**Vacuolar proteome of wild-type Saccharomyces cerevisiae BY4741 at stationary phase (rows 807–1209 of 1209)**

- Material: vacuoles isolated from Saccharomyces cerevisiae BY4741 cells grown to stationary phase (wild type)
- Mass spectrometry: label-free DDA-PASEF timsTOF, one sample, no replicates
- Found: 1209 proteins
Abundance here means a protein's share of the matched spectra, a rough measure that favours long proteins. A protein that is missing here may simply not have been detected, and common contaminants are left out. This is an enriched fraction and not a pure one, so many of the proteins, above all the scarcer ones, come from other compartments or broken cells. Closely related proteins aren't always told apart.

Rank,Symbol,Abundance (%)
807,FCY1,0.032
808,ERV29,0.032
809,YOR1,0.032
810,GPP1,0.032
811,HAS1,0.032
812,RPB3,0.032
813,ERV25,0.032
814,MGE1,0.032
815,NUP85,0.032
816,CAP2,0.032
817,TDH2,0.032
818,POT1,0.032
819,SEC28,0.032
820,NQM1,0.032
821,YDR338C,0.032
822,ADH6,0.032
823,SIN3,0.032
824,SPC110,0.032
825,ENT3,0.032
826,FAR8,0.032
827,YRA1,0.032
828,OLA1,0.032
829,ERB1,0.032
830,HXT5,0.032
831,UTH1,0.032
832,PST2,0.032
833,DLD1,0.032
834,GPA2,0.032
835,HEM13,0.032
836,TIF6,0.032
837,YDR415C,0.032
838,ATP7,0.032
839,ZPR1,0.032
840,VAM7,0.032
841,CTT1,0.032
842,DHH1,0.032
843,ERG4,0.032
844,ARB1,0.032
845,SOD2,0.032
846,VPS38,0.032
847,TIM8,0.032
848,TPM1,0.032
849,YHR097C,0.032
850,SRP72,0.032
851,MAS1,0.032
852,MIS1,0.032
853,RPL32,0.032
854,CPR6,0.032
855,SMC1,0.032
856,AKR1,0.032
857,SER1,0.032
858,BDH1,0.032
859,NPL6,0.032
860,SEC31,0.032
861,ZUO1,0.032
862,YMR226C,0.032
863,CYT1,0.032
864,SPC2,0.032
865,ZRT3,0.032
866,KRE2,0.032
867,RPS0B,0.032
868,COT1,0.032
869,FPR2,0.032
870,PSP2,0.032
871,YPT31,0.032
872,ARO2,0.032
873,VPS5,0.032
874,PMT6,0.032
875,TPD3,0.032
876,SSH4,0.032
877,NPR1,0.032
878,PDR17,0.032
879,VMA9,0.032
880,GET1,0.032
881,NPC2,0.032
882,ATG21,0.032
883,GLO2,0.032
884,ARP3,0.032
885,VIP1,0.032
886,LAG1,0.032
887,GRX7,0.032
888,RSR1,0.032
889,MBF1,0.032
890,ERG7,0.032
891,YGL114W,0.032
892,BNA1,0.032
893,RPN3,0.032
894,RTT103,0.032
895,ERG28,0.032
896,MNP1,0.032
897,EFR3,0.032
898,SWP1,0.032
899,YML018C,0.032
900,GRE2,0.032
901,YCL012C,0.026
902,RPN11,0.026
903,PDX1,0.026
904,IMD4,0.026
905,PEP8,0.026
906,RPN5,0.026
907,TOM40,0.026
908,SAS10,0.026
909,RPL14A,0.026
910,NOP13,0.026
911,FMP10,0.026
912,ARC35,0.026
913,SEC62,0.026
914,YPR127W,0.026
915,PRE8,0.026
916,IOC2,0.026
917,RET2,0.026
918,LRO1,0.026
919,YPK2,0.026
920,SEC13,0.026
921,COX15,0.026
922,RVS167,0.026
923,TVP18,0.026
924,KTR4,0.026
925,STE23,0.026
926,ERV41,0.026
927,TFG1,0.026
928,SEC61,0.026
929,GGC1,0.026
930,YET1,0.026
931,NUP49,0.026
932,TRX3,0.026
933,GNA1,0.026
934,YDR262W,0.026
935,TMA17,0.026
936,ENV9,0.026
937,MXR1,0.026
938,PRE9,0.026
939,CLU1,0.026
940,FUN12,0.026
941,PHB1,0.026
942,YPL225W,0.026
943,DRS1,0.026
944,YCK1,0.026
945,NOC2,0.026
946,DCK1,0.026
947,POM34,0.026
948,GAR1,0.026
949,EXG1,0.026
950,RPL38,0.026
951,NOG1,0.026
952,SKN1,0.026
953,ILV6,0.026
954,SSP120,0.026
955,SLY1,0.026
956,LAS21,0.026
957,GBP2,0.026
958,REB1,0.026
959,POM33,0.026
960,VHC1,0.026
961,ATG39,0.026
962,GLN1,0.026
963,SUC2,0.026
964,SBP1,0.026
965,SEC1,0.026
966,YPR003C,0.026
967,VMA8,0.026
968,YBR053C,0.026
969,AFG3,0.026
970,LYS4,0.026
971,PPA2,0.026
972,RSC9,0.026
973,LEM3,0.026
974,GTR2,0.026
975,MCD4,0.026
976,ECM19,0.026
977,YET3,0.026
978,ERG5,0.026
979,MPS3,0.026
980,OSW7,0.026
981,CBF1,0.026
982,TFS1,0.026
983,ACO2,0.026
984,RGI1,0.026
985,DBP5,0.026
986,CCS1,0.026
987,FMP16,0.026
988,WRS1,0.026
989,SEC11,0.026
990,CLC1,0.026
991,ATP11,0.026
992,ARP4,0.026
993,YPT6,0.026
994,CIR1,0.026
995,RRB1,0.026
996,TUB1,0.026
997,MHO1,0.026
998,VAC7,0.026
999,RPT1,0.026
1000,EAR1,0.026
1001,YHM2,0.026
1002,HRD3,0.026
1003,POL5,0.026
1004,GET4,0.026
1005,ARX1,0.026
1006,YKL107W,0.026
1007,ACP1,0.026
1008,ATG38,0.026
1009,OST5,0.026
1010,AIP1,0.026
1011,NIT3,0.026
1012,PTC4,0.026
1013,SCT1,0.026
1014,COX6,0.026
1015,NBR9,0.026
1016,GDB1,0.026
1017,VPS45,0.026
1018,SAM4,0.026
1019,YNL194C,0.026
1020,BNA5,0.019
1021,ARG4,0.019
1022,LAC1,0.019
1023,HYR1,0.019
1024,YNL208W,0.019
1025,PRO3,0.019
1026,TIM13,0.019
1027,MSS51,0.019
1028,TOM20,0.019
1029,EMC5,0.019
1030,DID4,0.019
1031,PUB1,0.019
1032,YIP3,0.019
1033,YPQ2,0.019
1034,NOP15,0.019
1035,TVP23,0.019
1036,SDH8,0.019
1037,ALG14,0.019
1038,MRPL4,0.019
1039,RPB5,0.019
1040,YBR287W,0.019
1041,EGO2,0.019
1042,EMC10,0.019
1043,HEM12,0.019
1044,SRP54,0.019
1045,TIM9,0.019
1046,PTC2,0.019
1047,HTZ1,0.019
1048,SED4,0.019
1049,SDH3,0.019
1050,EGD2,0.019
1051,SBH2,0.019
1052,TIM10,0.019
1053,DYN2,0.019
1054,RPS1A,0.019
1055,PHO13,0.019
1056,COX20,0.019
1057,CDS1,0.019
1058,GCS1,0.019
1059,ARC18,0.019
1060,VPS29,0.019
1061,ATP15,0.019
1062,PSR1,0.019
1063,APD1,0.019
1064,ERG29,0.019
1065,FBP1,0.019
1066,SFB2,0.019
1067,ARF2,0.019
1068,YFR018C,0.019
1069,CKB2,0.019
1070,GPD2,0.019
1071,URA4,0.019
1072,NAM9,0.019
1073,MRPS5,0.019
1074,RGI2,0.019
1075,SPC1,0.019
1076,RET3,0.019
1077,VPS20,0.019
1078,YPR098C,0.019
1079,YPR114W,0.019
1080,RPS25A,0.019
1081,URA5,0.019
1082,GPI12,0.019
1083,TYS1,0.019
1084,CBP4,0.019
1085,SEC16,0.019
1086,RPS28A,0.019
1087,RRS1,0.019
1088,ARC15,0.019
1089,FMN1,0.019
1090,SRP102,0.019
1091,SEC66,0.019
1092,PAA1,0.019
1093,GUP1,0.019
1094,SRP1,0.019
1095,POL30,0.019
1096,ECM21,0.019
1097,LYS1,0.019
1098,YMR027W,0.019
1099,PMT3,0.019
1100,MSS116,0.019
1101,SKP1,0.019
1102,YPK1,0.019
1103,FIS1,0.019
1104,ERJ5,0.019
1105,PIB1,0.019
1106,RPN12,0.019
1107,PEP12,0.019
1108,TPS3,0.019
1109,RCK2,0.019
1110,IST1,0.019
1111,OCH1,0.019
1112,NTH1,0.019
1113,PSG1,0.019
1114,MNN10,0.019
1115,TUM1,0.019
1116,TIF5,0.019
1117,IMH1,0.019
1118,LEU1,0.019
1119,NAP1,0.019
1120,HXT3,0.019
1121,GNP1,0.019
1122,FUN26,0.019
1123,FIG4,0.019
1124,SSD1,0.019
1125,CDC39,0.019
1126,POB3,0.019
1127,NPP1,0.019
1128,RSC6,0.019
1129,GDA1,0.019
1130,RPT5,0.019
1131,HOM2,0.019
1132,HTS1,0.019
1133,ADE4,0.019
1134,TRM1,0.019
1135,MDG1,0.019
1136,VPS27,0.019
1137,RAP1,0.019
1138,NUP188,0.019
1139,SRM1,0.019
1140,STE2,0.019
1141,VAN1,0.019
1142,SUP45,0.019
1143,LDH1,0.019
1144,KEL1,0.019
1145,SEC39,0.019
1146,UTP22,0.019
1147,RGC1,0.019
1148,PRT1,0.019
1149,YPP1,0.019
1150,SPT5,0.019
1151,NUP159,0.019
1152,CRH1,0.019
1153,TOM70,0.019
1154,RPL35A,0.019
1155,PWP1,0.019
1156,MRPL15,0.019
1157,HEK2,0.019
1158,CPR8,0.019
1159,YDR476C,0.019
1160,HNT1,0.019
1161,FPR4,0.019
1162,MRPS9,0.019
1163,HAM1,0.019
1164,BXI1,0.019
1165,NPL3,0.019
1166,MRL1,0.019
1167,OST6,0.019
1168,TMA10,0.019
1169,FSF1,0.019
1170,CAP1,0.019
1171,RAD23,0.019
1172,CCT7,0.019
1173,UFD1,0.019
1174,MRPS35,0.019
1175,TAZ1,0.019
1176,CTI6,0.019
1177,PRE2,0.019
1178,QCR7,0.019
1179,RPT6,0.019
1180,ALT1,0.019
1181,KEX1,0.019
1182,VID27,0.019
1183,JEN1,0.019
1184,TOP1,0.019
1185,VAM3,0.019
1186,ATP4,0.019
1187,AGP2,0.019
1188,RFS1,0.019
1189,YPT35,0.019
1190,MDJ1,0.019
1191,MAM33,0.019
1192,ERV46,0.019
1193,LIA1,0.019
1194,TCP1,0.019
1195,RPA49,0.019
1196,NNR1,0.019
1197,GSH2,0.019
1198,URA6,0.019
1199,HEM15,0.019
1200,QRI1,0.019
1201,MCY1,0.019
1202,GRX1,0.019
1203,YMR196W,0.019
1204,CDC42,0.019
1205,INO80,0.019
1206,RPP2A,0.019
1207,RIM1,0.019
1208,FOL2,0.019
1209,LYS2,0.019